Title: TCDM_01832 Deoxyuridine triphosphatase, Trypanosoma cruzi [V5BXQ7]

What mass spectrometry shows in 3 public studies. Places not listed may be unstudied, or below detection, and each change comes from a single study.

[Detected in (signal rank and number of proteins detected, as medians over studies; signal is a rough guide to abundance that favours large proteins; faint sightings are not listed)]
cultured cells: no. 950 of 3200 (3 studies, 820 to 1500)
cultured cells: no. 960 of 1900 (1 study)

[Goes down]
metacyclic trypomastigotes vs epimastigotes — Trypanosoma cruzi Sylvio X10 metacyclic trypomastigotes purified from culture vs Trypanosoma cruzi Sylvio X10 epimastigotes from axenic culture — 2.1× (n=4)
amastigotes vs epimastigotes — Trypanosoma cruzi Sylvio X10 amastigotes purified from infected H9-C2 cardiomyocyte cultures vs Trypanosoma cruzi Sylvio X10 epimastigotes from axenic culture — 5.8× (n=4)
cell-derived trypomastigotes vs epimastigotes — Trypanosoma cruzi Sylvio X10 cell culture-derived trypomastigotes from infected H9-C2 cardiomyocyte cultures vs Trypanosoma cruzi Sylvio X10 epimastigotes from axenic culture — 2.2× (n=4)